== Proteome of npr-8 mutant Caenorhabditis elegans adults fed E. coli OP50 [1-445 of 1783] ==

Whole adult Caenorhabditis elegans lacking the neuronal G protein-coupled receptor NPR-8 were grown on the non-pathogenic laboratory food E. coli OP50, then freeze-dried, homogenized and extracted for label-free shotgun proteomics. NPR-8 is a neuropeptide receptor-like GPCR expressed in neurons, and the study asks how its loss affects the host response to Pseudomonas aeruginosa infection, including DNA replication and repair proteins.

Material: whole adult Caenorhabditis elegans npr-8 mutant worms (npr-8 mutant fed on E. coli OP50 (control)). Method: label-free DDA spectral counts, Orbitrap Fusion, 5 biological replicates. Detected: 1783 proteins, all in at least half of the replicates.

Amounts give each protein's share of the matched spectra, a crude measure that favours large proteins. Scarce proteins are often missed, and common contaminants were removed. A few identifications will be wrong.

1. eef-2 Elongation factor 2; 1.9%
2. eef-1A.1 Elongation factor 1-alpha; 1.8%
3. vit-6 Vitellogenin-6; 1.8%
4. vit-2 Vitellogenin-2; 1.6%
5. vit-5 Vitellogenin-5; 1.4%
6. ahcy-1 Adenosylhomocysteinase; 1.3%
7. hsp-1 Heat shock protein hsp-1; 1%
8. F46H5.3 Probable arginine kinase F46H5.3; 0.89%
9. unc-54 Myosin-4; 0.76%
10. hsp-60 Chaperonin homolog Hsp-60, mitochondrial; 0.7%
11. gpd-2/gpd-3 Glyceraldehyde-3-phosphate dehydrogenase 2; 0.69%
12. acdh-1 ACDH-1, isoform a; 0.66%
13. vha-13 V-type proton ATPase catalytic subunit A; 0.63%
14. tbb-1 Tubulin beta chain; 0.59%
15. rpl-3 Large ribosomal subunit protein uL3; 0.59%
16. mdh-2 Malate dehydrogenase, mitochondrial; 0.55%
17. pck-2 PCK-2, isoform a; 0.54%
18. rack-1 Small ribosomal subunit protein RACK1; 0.53%
19. rpl-18 Large ribosomal subunit protein eL18; 0.51%
20. hsp-90 Heat shock protein 90; 0.5%
21. act-3 Actin-3; 0.49%
22. icl-1 Bifunctional glyoxylate cycle protein; 0.49%
23. gdh-1 Glutamate dehydrogenase; 0.48%
24. eef-1B.2 Probable elongation factor 1-beta/1-delta 2; 0.47%
25. hphd-1 Hydroxyacid-oxoacid transhydrogenase, mitochondrial; 0.45%
26. enol-1 Enolase; 0.45%
27. srlf-1 SXP/RAL-2 family protein Ani s 5-like cation-binding domain-containing protein; 0.43%
28. hsp-6 Heat shock protein hsp-6; 0.4%
29. tba-2 Tubulin alpha-2 chain; 0.4%
30. aldo-2 Fructose-bisphosphate aldolase 2; 0.39%
31. ech-6 Probable enoyl-CoA hydratase, mitochondrial; 0.39%
32. rbm-3.2 RRM domain-containing protein; 0.38%
33. tkt-1 transketolase; 0.37%
34. cyn-7 Peptidyl-prolyl cis-trans isomerase 7; 0.37%
35. gpd-1 Glyceraldehyde-3-phosphate dehydrogenase 1; 0.36%
36. vit-3 Vitellogenin-3; 0.35%
37. vha-12 V-type proton ATPase subunit B 1; 0.35%
38. idh-1 Isocitrate dehydrogenase; 0.35%
39. cts-1 Probable citrate synthase, mitochondrial; 0.34%
40. CELE_T22F3.3 Alpha-1,4 glucan phosphorylase; 0.34%
41. aco-1 Cytoplasmic aconitate hydratase; 0.33%
42. aco-2 Probable aconitate hydratase, mitochondrial; 0.33%
43. mel-32 Serine hydroxymethyltransferase; 0.33%
44. pmt-2 Phosphoethanolamine N-methyltransferase 2; 0.33%
45. hsp-110 Heat shock protein 110; 0.32%
46. alh-8 Probable methylmalonate-semialdehyde/malonate-semialdehyde dehydrogenase [acylating], mitochondrial; 0.31%
47. C08H9.2 C08H9.2, isoform a; 0.3%
48. pdi-2 Protein disulfide-isomerase 2; 0.3%
49. fasn-1 Fatty acid synthase; 0.3%
50. alh-1 ALH-1, isoform a; 0.3%
51. uba-1 UBA-1, isoform a; 0.3%
52. tsn-1 Staphylococcal nuclease domain-containing protein 1; 0.3%
53. far-2 Fatty-acid and retinol-binding protein 2; 0.29%
54. mdh-1 Malate dehydrogenase, cytoplasmic; 0.28%
55. rpl-4 Large ribosomal subunit protein uL4; 0.28%
56. gta-1 Probable 4-aminobutyrate aminotransferase, mitochondrial; 0.28%
57. rpl-7A Large ribosomal subunit protein eL8; 0.28%
58. rps-6 Small ribosomal subunit protein eS6; 0.27%
59. CELE_F09F7.4 F09F7.4, isoform a; 0.27%
60. sams-1 Probable S-adenosylmethionine synthase 1; 0.27%
61. lea-1 Plant Late Embryo Abundant (LEA) related; 0.27%
62. cdc-48.1 Transitional endoplasmic reticulum ATPase homolog 1; 0.26%
63. acer-1 Acetyl-CoA hydrolase; 0.26%
64. ogdh-1 2-oxoglutarate dehydrogenase, mitochondrial; 0.26%
65. atp-2 ATP synthase subunit beta, mitochondrial; 0.25%
66. pyk-1 Pyruvate kinase; 0.25%
67. imb-3 Importin N-terminal domain-containing protein; 0.25%
68. mig-6 Papilin; 0.25%
69. kat-1 Acetyl-CoA acetyltransferase homolog, mitochondrial; 0.24%
70. dld-1 Dihydrolipoyl dehydrogenase, mitochondrial; 0.24%
71. pam-1 Puromycin-sensitive aminopeptidase; 0.24%
72. rpl-37A Large ribosomal subunit protein eL43; 0.24%
73. rpl-5 Large ribosomal subunit protein uL18; 0.24%
74. cpn-3 Calponin-homology (CH) domain-containing protein; 0.23%
75. cct-2 T-complex protein 1 subunit beta; 0.23%
76. chc-1 Probable clathrin heavy chain 1; 0.23%
77. hsp-3 Heat shock 70 kDa protein C; 0.23%
78. msp-10/msp-19/msp-32/… Major sperm protein 10/36/56/76; 0.23%
79. CELE_W08E12.7 Peptidase M24 domain-containing protein; 0.23%
80. pcca-1 Propionyl-CoA carboxylase alpha chain, mitochondrial; 0.23%
81. glp-4 Valine--tRNA ligase; 0.22%
82. msra-1 peptide-methionine (S)-S-oxide reductase; 0.22%
83. pgk-1 Probable phosphoglycerate kinase; 0.22%
84. prdx-2 Peroxiredoxin prdx-2; 0.22%
85. cct-5 T-complex protein 1 subunit epsilon; 0.22%
86. gars-1 Glycine--tRNA ligase; 0.22%
87. rplp-0 Large ribosomal subunit protein uL10; 0.21%
88. rps-4 Small ribosomal subunit protein eS4; 0.21%
89. anc-1 Nuclear anchorage protein 1; 0.21%
90. pck-1 PCK-1, isoform a; 0.21%
91. adk-1 Adenosine kinase; 0.21%
92. eef-1G Probable elongation factor 1-gamma; 0.21%
93. alh-9 Putative aldehyde dehydrogenase family 7 member A1 homolog; 0.21%
94. cct-4 T-complex protein 1 subunit delta; 0.2%
95. pyc-1 Pyruvate carboxylase 1; 0.2%
96. pod-2 POD-2, isoform c; 0.2%
97. rps-3 Small ribosomal subunit protein uS3; 0.2%
98. rps-3A Small ribosomal subunit protein eS1; 0.2%
99. lap-2 Putative aminopeptidase W07G4.4; 0.19%
100. ftt-2 14-3-3-like protein 2; 0.19%
101. aars-2 Alanine--tRNA ligase, cytoplasmic; 0.19%
102. hpd-1 4-hydroxyphenylpyruvate dioxygenase; 0.19%
103. nap-1 Nucleosome assembly protein 1-like 1; 0.19%
104. cct-7 CCT-7, isoform a; 0.19%
105. inf-1 Eukaryotic initiation factor 4A; 0.19%
106. acbp-1 Acyl-CoA-binding protein homolog 1; 0.19%
107. rpn-1 26S proteasome non-ATPase regulatory subunit 2; 0.19%
108. F37C4.5 Protein F37C4.5; 0.19%
109. oatr-1 Probable ornithine aminotransferase, mitochondrial; 0.19%
110. icd-1 Transcription factor BTF3 homolog; 0.18%
111. vha-8 V-type proton ATPase subunit E; 0.18%
112. got-2.2 Aspartate aminotransferase; 0.18%
113. crt-1 Calreticulin; 0.18%
114. act-5 Actin; 0.18%
115. cct-1 T-complex protein 1 subunit alpha; 0.18%
116. C32F10.8 C32F10.8, isoform a; 0.18%
117. pccb-1 PCCB-1, isoform a; 0.18%
118. nasp-2 Tetratricopeptide SHNi-TPR domain-containing protein; 0.18%
119. rps-5 Small ribosomal subunit protein uS7; 0.17%
120. rps-22 RPS-22, isoform a; 0.17%
121. rpl-9 Large ribosomal subunit protein uL6; 0.17%
122. cct-8 T-complex protein 1 subunit theta; 0.17%
123. fln-1 Calponin-homology (CH) domain-containing protein; 0.17%
124. cdc-48.2 Transitional endoplasmic reticulum ATPase homolog 2; 0.17%
125. rps-2 Small ribosomal subunit protein uS5; 0.17%
126. lev-11 Tropomyosin isoforms a/b/d/f; 0.17%
127. rps-0 Small ribosomal subunit protein uS2; 0.17%
128. cct-3 T-complex protein 1 subunit gamma; 0.17%
129. ipgm-1 2,3-bisphosphoglycerate-independent phosphoglycerate mutase; 0.16%
130. tct-1 Translationally-controlled tumor protein homolog; 0.16%
131. aldo-1 Fructose-bisphosphate aldolase 1; 0.16%
132. F27D4.1 Probable electron transfer flavoprotein subunit alpha, mitochondrial; 0.16%
133. adh-1 Alcohol dehydrogenase 1; 0.16%
134. rpt-6 26S proteasome regulatory subunit 8; 0.16%
135. pab-1 Polyadenylate-binding protein; 0.16%
136. rpl-7 Large ribosomal subunit protein uL30; 0.16%
137. rps-10 Plectin/eS10 N-terminal domain-containing protein; 0.16%
138. C28H8.3 Uncharacterized helicase C28H8.3; 0.16%
139. npa-1 NPA-1, isoform a; 0.16%
140. pes-9 Peptidase M20 dimerisation domain-containing protein; 0.15%
141. pud-2.1 Up-regulated in Daf-2 domain-containing protein; 0.15%
142. cpr-6 Cathepsin B-like cysteine proteinase 6; 0.15%
143. pdha-1 Probable pyruvate dehydrogenase E1 component subunit alpha, mitochondrial; 0.15%
144. acaa-2 3-ketoacyl-CoA thiolase, mitochondrial; 0.15%
145. dct-16 DCT-16, isoform a; 0.15%
146. ears-1 glutamate--tRNA ligase; 0.15%
147. vha-15 Probable V-type proton ATPase subunit H 2; 0.15%
148. ola-1 Obg-like ATPase 1; 0.15%
149. pgm-1 phosphoglucomutase (alpha-D-glucose-1,6-bisphosphate-dependent); 0.15%
150. usp-14 Ubiquitin carboxyl-terminal hydrolase 14; 0.15%
151. CELE_Y37E3.17 Y37E3.17, isoform a; 0.15%
152. CELE_K08E3.5 K08E3.5, isoform c; 0.15%
153. pars-1 PARS-1, isoform a; 0.15%
154. gcn-1 TOG domain-containing protein; 0.15%
155. gdi-1 GDI-1, isoform a; 0.15%
156. CELE_R12C12.1 R12C12.1, isoform a; 0.15%
157. tbb-2 Tubulin beta-2 chain; 0.15%
158. rpl-8 Large ribosomal subunit protein uL2; 0.15%
159. sars-1 Probable serine--tRNA ligase, cytoplasmic; 0.14%
160. CELE_F44E7.4 F44E7.4, isoform a; 0.14%
161. tars-1 Threonine--tRNA ligase, cytoplasmic; 0.14%
162. rme-1 RME-1, isoform a; 0.14%
163. acly-1 Probable ATP-citrate synthase; 0.14%
164. fum-1 Probable fumarate hydratase, mitochondrial; 0.14%
165. tpi-1 Triosephosphate isomerase; 0.14%
166. CELE_T19B10.2 DUF19 domain-containing protein; 0.14%
167. rps-7 Small ribosomal subunit protein eS7; 0.14%
168. C07D8.6 NADP-dependent oxidoreductase domain-containing protein; 0.14%
169. rps-8 Small ribosomal subunit protein eS8; 0.13%
170. C39D10.7 Chitin-binding type-2 domain-containing protein; 0.13%
171. rplp-2.1 Large ribosomal subunit protein P2; 0.13%
172. iff-1 Eukaryotic translation initiation factor 5A; 0.13%
173. atp-1 ATP synthase subunit alpha, mitochondrial; 0.13%
174. paa-1 Regulatory A subunit of protein phosphatase 2A; 0.13%
175. CELE_T02G5.7 Acetyl-CoA C-acetyltransferase; 0.13%
176. vit-1 Vitellogenin-1; 0.13%
177. CELE_F23C8.5 F23C8.5, isoform a; 0.13%
178. CELE_R02D3.1 R02D3.1, isoform a; 0.13%
179. CELE_ZK1320.9 Acetyl-CoA hydrolase; 0.13%
180. dpyd-1 Dihydropyrimidine dehydrogenase [NADP(+)]; 0.13%
181. CELE_Y24D9A.8 Transaldolase; 0.13%
182. cand-1 Cullin-associated NEDD8-dissociated protein 1; 0.13%
183. rpt-5 26S protease regulatory subunit 6A; 0.13%
184. lbp-6 Fatty acid-binding protein homolog 6; 0.12%
185. C05C10.3 Probable succinyl-CoA:3-ketoacid coenzyme A transferase, mitochondrial; 0.12%
186. alh-12 ALH-12, isoform a; 0.12%
187. idha-1 Probable isocitrate dehydrogenase [NAD] subunit alpha, mitochondrial; 0.12%
188. vig-1 VIG-1, isoform a; 0.12%
189. T25B9.9 6-phosphogluconate dehydrogenase, decarboxylating; 0.12%
190. CELE_W07E11.1 W07E11.1, isoform a; 0.12%
191. rpl-6 Large ribosomal subunit protein eL6; 0.12%
192. eef-1B.1 Probable elongation factor 1-beta/1-delta 1; 0.12%
193. pyp-1 Inorganic pyrophosphatase 1; 0.12%
194. fbp-1 FBP-1, isoform a; 0.12%
195. rps-20 Small ribosomal subunit protein uS10; 0.12%
196. acp-6 Histidine phosphatase family protein; 0.12%
197. pdi-1 Protein disulfide-isomerase 1; 0.12%
198. pfk-1.1 ATP-dependent 6-phosphofructokinase 1; 0.12%
199. pas-1 Proteasome subunit alpha type-6; 0.12%
200. rpl-17 Large ribosomal subunit protein uL22; 0.12%
201. cct-6 T-complex protein 1 subunit zeta; 0.11%
202. gpi-1 Glucose-6-phosphate isomerase; 0.11%
203. exc-15 NADP-dependent oxidoreductase domain-containing protein; 0.11%
204. ctsa-1.1 Serine carboxypeptidase ctsa-1.1; 0.11%
205. mthf-1 Probable methylenetetrahydrofolate reductase (NADPH); 0.11%
206. men-1 Malic enzyme; 0.11%
207. par-5 14-3-3-like protein 1; 0.11%
208. pdi-3 Protein disulfide-isomerase; 0.11%
209. rpl-10L Large ribosomal subunit protein uL16; 0.11%
210. rpn-2 26S proteasome non-ATPase regulatory subunit 1; 0.11%
211. dhgd-1 D-2-hydroxyglutarate dehydrogenase, mitochondrial; 0.11%
212. vha-9 Probable V-type proton ATPase subunit F; 0.11%
213. ran-1 GTP-binding nuclear protein ran-1; 0.11%
214. lars-1 Leucine--tRNA ligase; 0.11%
215. sucl-1 Succinate--CoA ligase [ADP/GDP-forming] subunit alpha, mitochondrial; 0.11%
216. alh-3 10-formyltetrahydrofolate dehydrogenase; 0.11%
217. sec-24.1 Protein transport protein Sec24C; 0.11%
218. C36A4.4 Probable UDP-N-acetylglucosamine pyrophosphorylase; 0.11%
219. rpt-1 26S proteasome regulatory subunit 7; 0.11%
220. rps-12 Small ribosomal subunit protein eS12; 0.11%
221. rmd-2 TPR_REGION domain-containing protein; 0.1%
222. mccc-1 Methylcrotonoyl-CoA carboxylase subunit alpha, mitochondrial; 0.1%
223. kars-1 Lysine--tRNA ligase; 0.1%
224. rpl-13A Large ribosomal subunit protein uL13; 0.1%
225. pas-5 Proteasome subunit alpha type-5; 0.1%
226. rpl-22 Large ribosomal subunit protein eL22; 0.1%
227. rps-17 Small ribosomal subunit protein eS17; 0.1%
228. hip-1 STI1 domain-containing protein; 0.1%
229. ctps-1 CTP synthase; 0.1%
230. rps-21 Small ribosomal subunit protein eS21; 0.1%
231. bckd-1A 2-oxoisovalerate dehydrogenase subunit alpha, mitochondrial; 0.1%
232. tufm-1 Elongation factor Tu homologue; 0.1%
233. acdh-3 Short/branched chain specific acyl-CoA dehydrogenase, mitochondrial; 0.1%
234. eif-3.C Eukaryotic translation initiation factor 3 subunit C; 0.1%
235. tpp-2 Tripeptidyl-peptidase 2; 0.1%
236. sip-1 Stress-induced protein 1; 0.1%
237. bcat-1 Branched-chain-amino-acid aminotransferase, cytosolic; 0.1%
238. F53E2.2 Actin-depolymerizing factor 1, isoforms a/b; 0.1%
239. eif-3.B Eukaryotic translation initiation factor 3 subunit B; 0.1%
240. CELE_Y37A1B.5 Y37A1B.5, isoform a; 0.1%
241. ivd-1 Isovaleryl-CoA dehydrogenase, mitochondrial; 0.1%
242. pas-4 Proteasome subunit alpha type-7; 0.1%
243. CELE_W10C8.5 arginine kinase; 0.1%
244. rps-9 Small ribosomal subunit protein uS4; 0.1%
245. adh-5 Alcohol dehydrogenase class-3; 0.1%
246. rpl-28 Large ribosomal subunit protein eL28; 0.099%
247. CELE_F42A10.5 Protein CDV3 homolog; 0.098%
248. rps-23 Small ribosomal subunit protein uS12; 0.098%
249. rars-1 Probable arginine--tRNA ligase, cytoplasmic; 0.098%
250. rpt-3 Probable 26S proteasome regulatory subunit 6B; 0.098%
251. egl-45 Eukaryotic translation initiation factor 3 subunit A; 0.098%
252. nars-1 Asparagine--tRNA ligase, cytoplasmic; 0.098%
253. gmpr-1 GMP reductase; 0.097%
254. far-1 Fatty-acid and retinol-binding protein 1; 0.097%
255. rplp-2.2 Large ribosomal subunit protein P2; 0.097%
256. icd-2 Nascent polypeptide-associated complex subunit alpha; 0.097%
257. copg-1 Probable coatomer subunit gamma; 0.096%
258. ndk-1 Nucleoside diphosphate kinase; 0.096%
259. ssb-1 Lupus La protein; 0.096%
260. B0334.3 B0334.3, isoform a; 0.096%
261. gpdh-2 Probable glycerol-3-phosphate dehydrogenase 2; 0.096%
262. iars-1 Isoleucine--tRNA ligase, cytoplasmic; 0.096%
263. erm-1 Moesin/ezrin/radixin homolog 1; 0.095%
264. pas-6 Proteasome subunit alpha type-1; 0.095%
265. rpl-10a Large ribosomal subunit protein uL1; 0.095%
266. rpl-24 Large ribosomal subunit protein eL24; 0.095%
267. gsr-1 Glutathione reductase, mitochondrial; 0.095%
268. pgm-3 Phosphoacetylglucosamine mutase; 0.094%
269. dhc-1 Dynein heavy chain, cytoplasmic; 0.094%
270. CELE_K07E3.4 K07E3.4, isoform a; 0.094%
271. asp-1 Aspartic protease 1; 0.094%
272. wars-1 Tryptophanyl-tRNA synthetase (Cytosolic); 0.094%
273. prmt-1 Protein arginine N-methyltransferase 1; 0.093%
274. CELE_Y43F4B.5 Y43F4B.5, isoform a; 0.093%
275. B0250.5 Probable 3-hydroxyisobutyrate dehydrogenase, mitochondrial; 0.093%
276. qars-1 Probable glutamine--tRNA ligase; 0.093%
277. suca-1 Succinate--CoA ligase [ADP-forming] subunit beta, mitochondrial; 0.092%
278. prdx-3 Probable peroxiredoxin prdx-3; 0.092%
279. cyn-5 Peptidyl-prolyl cis-trans isomerase 5; 0.092%
280. ifg-1 MIF4G domain-containing protein; 0.092%
281. fkb-6 peptidylprolyl isomerase; 0.092%
282. hel-1 Spliceosome RNA helicase DDX39B homolog; 0.092%
283. fars-3 Phenylalanine--tRNA ligase beta subunit; 0.092%
284. mtrr-1 Methionine synthase reductase; 0.091%
285. sqv-4 UDP-glucose 6-dehydrogenase; 0.09%
286. rpl-11.1 Large ribosomal subunit protein uL5A; 0.09%
287. B0272.3 Probable 3-hydroxyacyl-CoA dehydrogenase B0272.3; 0.09%
288. cpl-1 Cathepsin L-like; 0.09%
289. CELE_ZC247.1 63 kDa sperm flagellar membrane protein; 0.09%
290. sod-1 Superoxide dismutase [Cu-Zn]; 0.09%
291. mmcm-1 Probable methylmalonyl-CoA mutase, mitochondrial; 0.089%
292. glh-1 ATP-dependent RNA helicase glh-1; 0.089%
293. ech-1.2 Trifunctional enzyme subunit alpha, mitochondrial; 0.089%
294. CELE_Y37E3.10 Y37E3.10, isoform a; 0.089%
295. hprt-1 Hypoxanthine phosphoribosyltransferase; 0.089%
296. rpt-2 Probable 26S proteasome regulatory subunit 4; 0.088%
297. npp-9 Nuclear Pore complex Protein; 0.088%
298. rps-19 Small ribosomal subunit protein eS19; 0.087%
299. gln-3 Glutamine synthetase; 0.087%
300. enpl-1 Endoplasmin homolog; 0.087%
301. gst-1 Glutathione S-transferase P; 0.086%
302. let-754 Adenylate kinase; 0.086%
303. mccc-2 Probable methylcrotonoyl-CoA carboxylase beta chain, mitochondrial; 0.086%
304. rpl-18A Large ribosomal subunit protein eL20; 0.086%
305. dhs-25 (3R)-3-hydroxyacyl-CoA dehydrogenase; 0.085%
306. cyn-3 Peptidyl-prolyl cis-trans isomerase 3; 0.084%
307. nmy-2 Myosin-11; 0.084%
308. gcst-1 Aminomethyltransferase; 0.084%
309. sti-1 Stress-induced-phosphoprotein 1; 0.083%
310. CELE_Y22D7AL.10 10 kDa heat shock protein, mitochondrial; 0.083%
311. cey-2 CSD domain-containing protein; 0.083%
312. rps-14 Small ribosomal subunit protein uS11; 0.082%
313. phdh-1 D-3-phosphoglycerate dehydrogenase; 0.082%
314. vha-10 Probable V-type proton ATPase subunit G; 0.082%
315. nmy-1 Myosin-11; 0.081%
316. unc-116 Kinesin heavy chain; 0.081%
317. dnpp-1 Aspartyl aminopeptidase; 0.081%
318. sec-23 Protein transport protein SEC23; 0.081%
319. rpl-27 Large ribosomal subunit protein eL27; 0.081%
320. CELE_K12C11.1 K12C11.1, isoform a; 0.081%
321. CELE_E01A2.1 E01A2.1, isoform b; 0.081%
322. CELE_VF13D12L.3 Malate dehydrogenase; 0.081%
323. CELE_Y47G6A.22 DeHydrogenases, Short chain; 0.081%
324. mbf-1 HTH cro/C1-type domain-containing protein; 0.081%
325. pfn-1 Profilin-1; 0.08%
326. hrp-2 HRP-2, isoform a; 0.08%
327. cgh-1 ATP-dependent RNA helicase cgh-1; 0.08%
328. acdh-12 ACDH-12, isoform a; 0.08%
329. mcm-3 DNA helicase; 0.08%
330. CELE_F55B11.2 DUF19 domain-containing protein; 0.08%
331. rpl-35A Large ribosomal subunit protein eL33; 0.079%
332. clik-1 T25F10.6, isoform a; 0.079%
333. pdhb-1 Pyruvate dehydrogenase E1 component subunit beta, mitochondrial; 0.079%
334. T19H12.2 Acidic leucine-rich nuclear phosphoprotein 32-related protein 2; 0.079%
335. lbp-2 Fatty acid-binding protein homolog 2; 0.079%
336. abce-1 ABC transporter, class E; 0.079%
337. maph-1.1 Microtubule-associated protein homolog maph-1.1; 0.079%
338. rps-11 Small ribosomal subunit protein uS17; 0.079%
339. dars-1 Aspartate--tRNA ligase, cytoplasmic; 0.078%
340. gsy-1 Glycogen [starch] synthase; 0.078%
341. rpt-4 Probable 26S proteasome regulatory subunit 10B; 0.078%
342. pud-1.2 Up-regulated in Daf-2 domain-containing protein; 0.077%
343. rpl-13 Large ribosomal subunit protein eL13; 0.077%
344. fkb-2 Peptidyl-prolyl cis-trans isomerase; 0.076%
345. nol-58 Nop domain-containing protein; 0.076%
346. mars-1 Methionine--tRNA ligase, cytoplasmic; 0.076%
347. mlc-3 Alkali myosin light chain long isoform; 0.076%
348. rpl-21 Large ribosomal subunit protein eL21; 0.076%
349. qdpr-1 Dihydropteridine reductase; 0.075%
350. pas-3 Proteasome subunit alpha type-4; 0.075%
351. ZC434.8 Probable arginine kinase ZC434.8; 0.075%
352. wago-1 Argonaute protein wago-1; 0.075%
353. adss-1 Adenylosuccinate synthetase; 0.075%
354. atic-1 ATIC-1, isoform b; 0.075%
355. copb-2 Probable coatomer subunit beta'; 0.075%
356. eif-3.L Eukaryotic translation initiation factor 3 subunit L; 0.075%
357. gtbp-1 Ras GTPase-activating protein-binding protein gtbp-1; 0.074%
358. fah-1 Fumarylacetoacetase; 0.074%
359. clu-1 Clustered mitochondria protein homolog; 0.074%
360. CELE_Y37E3.8 Y37E3.8, isoform a; 0.074%
361. CELE_Y71F9AL.9 CUE domain-containing protein; 0.073%
362. CELE_Y39G8B.1 Y39G8B.1, isoform a; 0.073%
363. F09E5.3 Putative deoxyribose-phosphate aldolase; 0.073%
364. rnr-1 Ribonucleoside-diphosphate reductase large subunit; 0.073%
365. CELE_Y71H2AM.11 Peptidase M20 dimerisation domain-containing protein; 0.072%
366. cars-1 CARS-1, isoform c; 0.072%
367. rps-16 Small ribosomal subunit protein uS9; 0.072%
368. pyr-1 Multifunctional protein pyr-1; 0.071%
369. idh-2 Isocitrate dehydrogenase; 0.071%
370. pod-1 Coronin-7; 0.071%
371. cysl-2 Bifunctional L-3-cyanoalanine synthase/cysteine synthase; 0.07%
372. unc-87 Protein unc-87; 0.07%
373. dlat-1 Dihydrolipoyllysine-residue acetyltransferase component of pyruvate dehydrogenase complex, mitochondrial; 0.07%
374. rps-18 Small ribosomal subunit protein uS13; 0.07%
375. pcn-1 Proliferating cell nuclear antigen; 0.069%
376. map-2 Methionine aminopeptidase 2; 0.069%
377. vha-11 V-type proton ATPase subunit C; 0.069%
378. dlst-1 Dihydrolipoyllysine-residue succinyltransferase component of 2-oxoglutarate dehydrogenase complex, mitochondrial; 0.069%
379. eel-1 HECT-type E3 ubiquitin transferase; 0.069%
380. rps-13 Small ribosomal subunit protein uS15; 0.068%
381. rpl-15 Large ribosomal subunit protein eL15; 0.068%
382. acdh-9 Isobutyryl-CoA dehydrogenase, mitochondrial; 0.068%
383. dpf-5 DPF-5, isoform a; 0.068%
384. cpg-2 Chondroitin proteoglycan-2; 0.067%
385. rps-24 Small ribosomal subunit protein eS24; 0.067%
386. unc-22 Twitchin; 0.067%
387. dpt-1 DPT-1, isoform b; 0.067%
388. eif-2gamma protein-synthesizing GTPase; 0.067%
389. pgl-1 Guanyl-specific ribonuclease pgl-1; 0.067%
390. upb-1 Beta-ureidopropionase; 0.066%
391. rpn-3 26S proteasome non-ATPase regulatory subunit 3; 0.066%
392. usp-5 Ubiquitin carboxyl-terminal hydrolase; 0.066%
393. C05D11.1 Uncharacterized protein C05D11.1; 0.066%
394. rps-15 Small ribosomal subunit protein uS19; 0.066%
395. rpl-19 Large ribosomal subunit protein eL19; 0.066%
396. CELE_F53F1.2 NADP-dependent oxidoreductase domain-containing protein; 0.066%
397. cey-3 CSD domain-containing protein; 0.066%
398. rpn-11 26S proteasome non-ATPase regulatory subunit 14; 0.066%
399. ran-3 Regulator of chromosome condensation; 0.065%
400. hars-1 Histidine--tRNA ligase; 0.065%
401. CELE_T13F3.6 T20D4.11-like domain-containing protein; 0.065%
402. rpn-5 PCI domain-containing protein; 0.065%
403. copa-1 Coatomer subunit alpha; 0.064%
404. ech-4 Delta(3),Delta(2)-enoyl-CoA isomerase; 0.064%
405. app-1 Xaa-Pro aminopeptidase app-1; 0.064%
406. CELE_F25E2.2 F25E2.2, isoform a; 0.064%
407. ule-4 UPF0375 protein ule-4; 0.064%
408. CELE_Y48G8AL.5 Y48G8AL.5, isoform a; 0.064%
409. ubql-1 Ubiquilin; 0.064%
410. erfa-3 ERFA-3, isoform a; 0.064%
411. daf-41 Co-chaperone protein daf-41; 0.063%
412. iff-2 Eukaryotic translation initiation factor 5A-2; 0.063%
413. fib-1 rRNA 2'-O-methyltransferase fibrillarin; 0.063%
414. pbs-2 Proteasome subunit beta type; 0.063%
415. vit-4 Vitellogenin-4; 0.063%
416. acdh-10 Probable medium-chain specific acyl-CoA dehydrogenase 10, mitochondrial; 0.063%
417. rpn-8 26S proteasome non-ATPase regulatory subunit 7; 0.063%
418. yrs-2 Tyrosine--tRNA ligase; 0.063%
419. rpl-23 Large ribosomal subunit protein uL14; 0.063%
420. pdi-6 Protein disulfide-isomerase A6 homolog; 0.062%
421. lbp-9 Fatty acid-binding protein homolog 9; 0.062%
422. F38B2.4 Adenylate kinase isoenzyme 1; 0.062%
423. gsp-2 Serine/threonine-protein phosphatase PP1-beta; 0.061%
424. sgt-1 SGTA homodimerisation domain-containing protein; 0.061%
425. cey-4 CSD domain-containing protein; 0.061%
426. nol-56 Nucleolar protein 56; 0.061%
427. rpn-7 26S proteasome non-ATPase regulatory subunit 6; 0.061%
428. rpl-35 Large ribosomal subunit protein uL29; 0.061%
429. C06G3.5 C06G3.5, isoform a; 0.061%
430. mcm-4 DNA replication licensing factor mcm-4; 0.06%
431. calu-1 CALU-1, isoform a; 0.06%
432. dhs-6 Hydroxysteroid dehydrogenase-like protein 2; 0.06%
433. rpl-12 Large ribosomal subunit protein uL11; 0.06%
434. pas-2 Proteasome subunit alpha type-2; 0.059%
435. rpn-6.1 Probable 26S proteasome regulatory subunit rpn-6.1; 0.059%
436. CELE_Y71H10B.1 Y71H10B.1, isoform c; 0.059%
437. arp-1 ARP-1, isoform a; 0.059%
438. unc-44 UNC-44, isoform a; 0.058%
439. copb-1 Coatomer subunit beta; 0.058%
440. cif-1 COP9/Signalosome and eIF3 complex-shared subunit 1; 0.058%
441. car-1 Protein LSM14 homolog car-1; 0.058%
442. ifet-1 Translational repressor ifet-1; 0.058%
443. gale-1 UDP-glucose 4-epimerase; 0.058%
444. alh-6 ALH-6, isoform a; 0.058%
445. usp-4 Ubiquitin carboxyl-terminal hydrolase; 0.057%

Like wild-type worms, the most abundant proteins are translation factors, yolk vitellogenins, heat shock chaperones, muscle myosin UNC-54 and central metabolic enzymes. The acyl-CoA dehydrogenase ACDH-1 ranks high on this diet.